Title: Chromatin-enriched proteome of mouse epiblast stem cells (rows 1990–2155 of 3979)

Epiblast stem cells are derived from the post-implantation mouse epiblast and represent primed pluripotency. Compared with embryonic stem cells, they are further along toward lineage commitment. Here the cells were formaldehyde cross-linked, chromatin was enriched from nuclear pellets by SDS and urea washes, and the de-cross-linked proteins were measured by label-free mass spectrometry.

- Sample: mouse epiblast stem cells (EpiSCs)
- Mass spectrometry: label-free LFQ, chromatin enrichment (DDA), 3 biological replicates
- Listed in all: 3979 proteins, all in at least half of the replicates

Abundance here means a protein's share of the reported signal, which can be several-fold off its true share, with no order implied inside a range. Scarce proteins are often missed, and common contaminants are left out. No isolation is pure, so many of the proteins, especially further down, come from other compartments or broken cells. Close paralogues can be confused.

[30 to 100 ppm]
- Aacs (Acetoacetyl-CoA synthetase) [Q9D2R0]: usual location: cytoplasm and cytosol
- Actc1/Acta2/Actg2 (Actin, alpha cardiac muscle 1) [P68033]: usual location: cytoplasm and cytoskeleton
- Actr2 (Actin-related protein 2) [P61161]: usual location: cytoplasm and cytoskeleton
- Adat1 (tRNA-specific adenosine deaminase 1) [Q9JHI2]
- Adnp2 (Activity-dependent neuroprotector homeobox protein 2) [Q8CHC8]: usual location: nucleus
- Aff4 (AF4/FMR2 family member 4) [Q9ESC8]: usual location: nucleus and chromosome
- Agrn (Agrin) [A2ASQ1]: usual location: synapse and cell membrane
- Aimp2 (Aminoacyl tRNA synthase complex-interacting multifunctional protein 2) [Q8R010]: usual location: cytoplasm and cytosol
- Aip (AH receptor-interacting protein) [O08915]: usual location: cytoplasm
- Anapc5 (Anaphase-promoting complex subunit 5) [Q8BTZ4]: usual location: nucleus and cytoplasm
- Ankfy1 (Rabankyrin-5) [Q810B6]: usual location: cytoplasm and endosome membrane
- Anxa1 (Annexin A1) [P10107]: usual location: nucleus and cytoplasm
- Ap2s1 (AP-2 complex subunit sigma) [P62743]: usual location: cell membrane and membrane
- Aplp2 (Amyloid beta precursor like protein 2) [Q06335]: usual location: cell membrane and nucleus
- Arf4 (ADP-ribosylation factor 4) [P61750]: usual location: Golgi and membrane
- Arhgap1 (Rho GTPase-activating protein 1) [Q5FWK3]: usual location: cytoplasm
- Arhgef1 (Rho guanine nucleotide exchange factor 1) [Q61210]: usual location: cytoplasm and membrane
- Arih1 (E3 ubiquitin-protein ligase ARIH1) [Q9Z1K5]: usual location: cytoplasm and nucleus
- Armc6 (Armadillo repeat-containing protein 6) [Q8BNU0]
- Aspscr1 (Tether containing UBX domain for GLUT4) [Q8VBT9]: usual location: endomembrane system and endoplasmic reticulum
- Bag3 (BAG family molecular chaperone regulator 3) [Q9JLV1]: usual location: nucleus and cytoplasm
- Baz2b (Bromodomain adjacent to zinc finger domain protein 2B) [A2AUY4]: usual location: nucleus
- Brat1 (Integrator complex assembly factor BRAT1) [Q8C3R1]: usual location: nucleus and cytoplasm
- Bud23 (18S rRNA (guanine-N(7))-methyltransferase) [Q9CY21]: usual location: nucleus and nucleoplasm
- Ca2 (Carbonic anhydrase 2) [P00920]: usual location: cytoplasm and cell membrane
- Cactin (Splicing factor Cactin) [Q9CS00]: usual location: nucleus and cytoplasm
- Calcoco1 (Calcium-binding and coiled-coil domain-containing protein 1) [Q8CGU1]: usual location: cytoplasm and nucleus
- Cbll1 (E3 ubiquitin-protein ligase Hakai) [Q9JIY2]: usual location: nucleus and nucleoplasm
- Cc2d1b (Coiled-coil and C2 domain-containing protein 1B) [Q8BRN9]: usual location: nucleus
- Ccdc137 (Coiled-coil domain-containing protein 137) [Q8R0K4]: usual location: chromosome
- Ccnt2 (Cyclin-T2) [Q7TQK0]: usual location: cytoplasm and perinuclear region
- Cdc20 (Cell division cycle protein 20 homolog) [Q9JJ66]: usual location: cytoplasm and cytoskeleton
- Cdc42bpg (Serine/threonine-protein kinase MRCK gamma) [Q80UW5]: usual location: cytoplasm
- Cenpu (Centromere protein U) [Q8C4M7]: usual location: cytoplasm and nucleus
- Cep131 (Centrosomal protein of 131 kDa) [Q62036]: usual location: cytoplasm and cytoskeleton
- Chd6 (Chromodomain-helicase-DNA-binding protein 6) [A3KFM7]: usual location: nucleus and nucleoplasm
- Chek2 (Serine/threonine-protein kinase Chk2) [Q9Z265]: usual location: nucleus and pml body
- Clp1 (Polyribonucleotide 5'-hydroxyl-kinase Clp1) [Q99LI9]: usual location: nucleus
- Cops5 (COP9 signalosome complex subunit 5) [O35864]: usual location: cytoplasm and cytosol
- Coro1b (Coronin-1B) [Q9WUM3]: usual location: cytoplasm and cytoskeleton
- Ctdspl2 (CTD small phosphatase-like protein 2) [Q8BG15]
- Cwc25 (Pre-mRNA-splicing factor CWC25 homolog) [Q9DBF7]: usual location: nucleus
- Daxx (Death domain-associated protein 6) [O35613]: usual location: cytoplasm and nucleus
- Dbr1 (Lariat debranching enzyme) [Q923B1]: usual location: nucleus
- Dcun1d5 (DCN1-like protein 5) [Q9CXV9]: usual location: nucleus and cytoplasm
- Derpc (Decreased expression in renal and prostate cancer protein) [P0CG14]: usual location: nucleus
- Dhx29 (ATP-dependent RNA helicase DHX29) [Q6PGC1]: usual location: cytoplasm
- Dlgap5 (Disks large-associated protein 5) [Q8K4R9]: usual location: nucleus and cytoplasm
- Dppa4 (Developmental pluripotency-associated protein 4) [Q8CCG4]: usual location: nucleus
- Dpy30 (Protein dpy-30 homolog) [Q99LT0]: usual location: nucleus and Golgi
- Eefsec (Selenocysteine-specific elongation factor) [Q9JHW4]: usual location: cytoplasm and nucleus
- Eif1/Eif1b (Eukaryotic translation initiation factor 1) [P48024]: usual location: cytoplasm
- Eif3k (Eukaryotic translation initiation factor 3 subunit K) [Q9DBZ5]: usual location: nucleus and cytoplasm
- Eif4a2 (Eukaryotic initiation factor 4A-II) [P10630]
- Ercc3 (General transcription and DNA repair factor IIH helicase/translocase subunit XPB) [P49135]: usual location: nucleus
- Ess2 (Splicing factor ESS-2 homolog) [O70279]: usual location: nucleus
- Exoc8 (Exocyst complex component 8) [Q6PGF7]: usual location: cytoplasm and perinuclear region
- Exosc1 (Exosome complex component CSL4) [Q9DAA6]: usual location: nucleus and nucleolus
- Exosc7 (Exosome complex exonuclease RRP42) [Q9D0M0]: usual location: nucleus and nucleolus
- Eya3 (Protein phosphatase EYA3) [P97480]: usual location: cytoplasm and nucleus
- Fam76b (Protein FAM76B) [Q80XP8]: usual location: nucleus
- Farp1 (FERM, ARHGEF and pleckstrin domain-containing protein 1) [F8VPU2]: usual location: cell membrane and synapse
- Fcf1 (rRNA-processing protein FCF1 homolog) [Q9CTH6]: usual location: nucleus and nucleolus
- Fiz1 (Flt3-interacting zinc finger protein 1) [Q9WTJ4]: usual location: cytoplasm and nucleus
- Gak (Cyclin-G-associated kinase) [Q99KY4]: usual location: cytoplasm and perinuclear region
- Git1 (ARF GTPase-activating protein GIT1) [Q68FF6]: usual location: cytoplasm and presynapse
- Glod4 (Glyoxalase domain-containing protein 4) [Q9CPV4]: usual location: mitochondrion
- Gm14399 (Predicted gene 14399) [A2ARW8]
- Gon4l (GON-4-like protein) [Q9DB00]: usual location: nucleus
- Gpalpp1 (GPALPP motifs-containing protein 1) [Q69ZC8]
- H1f10 (H1 histone family, member X) [Q80ZM5]
- Hbs1l (HBS1-like protein) [Q69ZS7]: usual location: cytoplasm
- Hsd17b12 (Very-long-chain 3-oxoacyl-CoA reductase) [O70503]: usual location: endoplasmic reticulum
- Ide (Insulin-degrading enzyme) [Q9JHR7]: usual location: cytoplasm and cytosol
- Ist1 (IST1 homolog) [Q9CX00]: usual location: cytoplasmic vesicle and cytoplasm
- Kank1 (KN motif and ankyrin repeat domains 1) [E9Q238]: usual location: cytoplasm and cell cortex
- Klc1 (Kinesin light chain 1) [O88447]: usual location: cell projection and growth cone
- Kpna6 (Importin subunit alpha-7) [O35345]: usual location: cytoplasm
- Lactb2 (Endoribonuclease LACTB2) [Q99KR3]: usual location: mitochondrion
- Larp1 (La-related protein 1) [Q6ZQ58]: usual location: cytoplasm and cytoplasmic granule
- Limd2 (LIM domain-containing protein 2) [Q8BGB5]: usual location: cytoplasm and nucleus
- Lims1 (LIM and senescent cell antigen-like-containing domain protein 1) [Q99JW4]: usual location: cell junction and focal adhesion
- Mapk3 (Mitogen-activated protein kinase 3) [Q63844]: usual location: cytoplasm and nucleus
- Mbnl2 (Muscleblind-like protein 2) [Q8C181]: usual location: nucleus and cytoplasm
- Mcm10 (Protein MCM10 homolog) [Q0VBD2]: usual location: nucleus
- Med20 (Mediator of RNA polymerase II transcription subunit 20) [Q9R0X0]: usual location: nucleus
- Mtch2 (Mitochondrial carrier homolog 2) [Q791V5]: usual location: mitochondrion
- Mybl2 (Myb-related protein B) [P48972]: usual location: nucleus
- N4bp1 (NEDD4-binding protein 1) [Q6A037]: usual location: cytoplasm and cytosol
- Naca (Nascent polypeptide-associated complex subunit alpha) [Q60817]: usual location: cytoplasm and nucleus
- Nop10 (H/ACA ribonucleoprotein complex subunit 3) [Q9CQS2]: usual location: nucleus and nucleolus
- Nufip1 (FMR1-interacting protein NUFIP1) [Q9QXX8]: usual location: nucleus
- Osgep (tRNA N6-adenosine threonylcarbamoyltransferase) [Q8BWU5]: usual location: cytoplasm and nucleus
- Pafah1b3 (Platelet-activating factor acetylhydrolase IB subunit alpha1) [Q61205]: usual location: cytoplasm
- Pak4 (Serine/threonine-protein kinase PAK 4) [Q8BTW9]: usual location: cytoplasm
- Palm3 (Paralemmin-3) [A2TJV2]: usual location: cytoplasm and cell membrane
- Pard3 (Partitioning defective 3 homolog) [Q99NH2]: usual location: cytoplasm and endomembrane system
- Pdhb (Pyruvate dehydrogenase E1 component subunit beta, mitochondrial) [Q9D051]: usual location: mitochondrion
- Pgrmc1 (Membrane-associated progesterone receptor component 1) [O55022]: usual location: microsome membrane and endoplasmic reticulum
- Phf8 (Histone lysine demethylase PHF8) [Q80TJ7]: usual location: nucleus and nucleolus
- Phrf1 (PHD and RING finger domain-containing protein 1) [A6H619]
- Pias2 (E3 SUMO-protein ligase PIAS2) [Q8C5D8]: usual location: nucleus and pml body
- Pias4 (E3 SUMO-protein ligase PIAS4) [Q9JM05]: usual location: nucleus and pml body
- Pinx1 (PIN2/TERF1-interacting telomerase inhibitor 1) [Q9CZX5]: usual location: nucleus and nucleolus
- Plxnb2 (Plexin-B2) [B2RXS4]: usual location: cell membrane
- Pnisr (Arginine/serine-rich protein PNISR) [A2AJT4]: usual location: nucleus
- Polb (DNA polymerase beta) [Q8K409]: usual location: nucleus and cytoplasm
- Ppat (Amidophosphoribosyltransferase) [Q8CIH9]
- Ppm1a (Protein phosphatase 1A) [P49443]: usual location: nucleus and cytoplasm
- Ppp1r7 (Protein phosphatase 1 regulatory subunit 7) [Q3UM45]: usual location: nucleus
- Prkar1a (cAMP-dependent protein kinase type I-alpha regulatory subunit) [Q9DBC7]: usual location: cell membrane
- Prkrip1 (PRKR-interacting protein 1) [Q9CWV6]: usual location: nucleus and nucleolus
- Psmd4 (26S proteasome non-ATPase regulatory subunit 4) [O35226]
- Ptgr1 (Prostaglandin reductase 1) [Q91YR9]: usual location: cytoplasm
- Ptpa (Serine/threonine-protein phosphatase 2A activator) [P58389]: usual location: cytoplasm and nucleus
- Rabep1 (Rab GTPase-binding effector protein 1) [O35551]: usual location: cytoplasm and early endosome
- Rad51 (DNA repair protein RAD51 homolog 1) [Q08297]: usual location: nucleus and cytoplasm
- Rad54l2 (Helicase ARIP4) [Q99NG0]: usual location: nucleus
- Rbfox2/Rbfox1 (RNA binding protein fox-1 homolog 2) [Q8BP71]: usual location: nucleus and cytoplasm
- Rest (RE1-silencing transcription factor) [Q8VIG1]: usual location: nucleus and cytoplasm
- Rnf113a1 (Ring finger protein 113A1) [Q8R3P8]
- Rpf1 (Ribosome production factor 1) [Q7TND5]: usual location: nucleus and nucleolus
- Rps19 (Small ribosomal subunit protein eS19) [Q9CZX8]: usual location: cytoplasm and nucleus
- Rpusd2 (Pseudouridylate synthase RPUSD2) [Q149F1]
- RtcA (RNA 3'-terminal phosphate cyclase) [Q9D7H3]: usual location: nucleus and nucleoplasm
- Scaf1 (Splicing factor, arginine/serine-rich 19) [Q5U4C3]: usual location: nucleus
- Sec24b (SEC24 homolog B, COPII coat complex component) [Q80ZX0]
- Sephs1 (Selenide, water dikinase 1) [Q8BH69]: usual location: cell membrane and nucleus
- Shroom3 (Protein Shroom3) [Q9QXN0]: usual location: cell junction and adherens junction
- Smarca1 (SWI/SNF-related matrix-associated actin-dependent regulator of chromatin subfamily A member 1) [Q6PGB8]: usual location: nucleus
- Smtn (Smoothelin) [Q921U8]: usual location: cytoplasm and cytoskeleton
- Snip1 (Smad nuclear-interacting protein 1) [Q8BIZ6]: usual location: nucleus
- Soat1 (Sterol O-acyltransferase 1) [Q61263]: usual location: endoplasmic reticulum
- Sox2 (Transcription factor SOX-2) [P48432]: usual location: nucleus and cytoplasm
- Specc1l (Cytospin-A) [Q2KN98]: usual location: cytoplasm and cytoskeleton
- Spen (Msx2-interacting protein) [A2ADB1]
- Spty2d1 (Protein SPT2 homolog) [Q68FG3]: usual location: nucleus and nucleolus
- Src (Proto-oncogene tyrosine-protein kinase Src) [P05480]: usual location: cell membrane and mitochondrion
- Stoml2 (Stomatin-like protein 2, mitochondrial) [Q99JB2]: usual location: cell membrane and mitochondrion
- Stt3a (Dolichyl-diphosphooligosaccharide--protein glycosyltransferase subunit STT3A) [P46978]: usual location: endoplasmic reticulum
- Stub1 (E3 ubiquitin-protein ligase CHIP) [Q9WUD1]: usual location: cytoplasm and nucleus
- Sun2 (SUN domain-containing protein 2) [Q8BJS4]: usual location: nucleus and endosome membrane
- Swap70 (Switch-associated protein 70) [Q6A028]: usual location: cytoplasm and cell membrane
- Taf4 (TATA-box binding protein associated factor 4) [E9QAP7]
- Taf7 (Transcription initiation factor TFIID subunit 7) [Q9R1C0]: usual location: nucleus
- Tdh (L-threonine 3-dehydrogenase, mitochondrial) [Q8K3F7]: usual location: mitochondrion
- Tigar (Fructose-2,6-bisphosphatase TIGAR) [Q8BZA9]: usual location: cytoplasm and nucleus
- Tlk1 (Serine/threonine-protein kinase tousled-like 1) [Q8C0V0]: usual location: nucleus
- Tma16 (Translation machinery-associated protein 16) [Q9CR02]: usual location: nucleus
- Tmem201 (Transmembrane protein 201) [A2A8U2]: usual location: nucleus
- Tom1 (Target of Myb1 membrane trafficking protein) [O88746]: usual location: cytoplasm and endosome membrane
- Tonsl (Tonsoku-like protein) [Q6NZL6]: usual location: nucleus and chromosome
- Ttc27 (Tetratricopeptide repeat protein 27) [Q8CD92]
- Tut4 (Terminal uridylyltransferase 4) [B2RX14]: usual location: nucleus and cytoplasm
- Ube2d2/Ube2d3 (Ubiquitin-conjugating enzyme E2 D2) [P62838]
- Ung (Uracil-DNA glycosylase) [P97931]: usual location: mitochondrion and nucleus
- Usp19 (Ubiquitin carboxyl-terminal hydrolase 19) [Q3UJD6]: usual location: endoplasmic reticulum
- Usp47 (Ubiquitin carboxyl-terminal hydrolase 47) [Q8BY87]: usual location: cytoplasm
- Vcpip1 (Deubiquitinating protein VCPIP1) [Q8CDG3]: usual location: nucleus and cytoplasm
- Yeats4 (YEATS domain-containing protein 4) [Q9CR11]: usual location: nucleus
- Zc2hc1a (Zinc finger C2HC domain-containing protein 1A) [Q8BJH1]
- Zmym1 (Zinc finger, MYM domain containing 1) [Q3TJB1]
- Znf516 (Zinc finger protein 516) [Q7TSH3]: usual location: nucleus
- Znf592 (Zinc finger protein 592) [Q8BHZ4]: usual location: nucleus
- Znf593 (Zinc finger protein 593) [Q9DB42]: usual location: nucleus and nucleolus
- Znf771 (Zinc finger protein 771) [Q8BJ90]: usual location: nucleus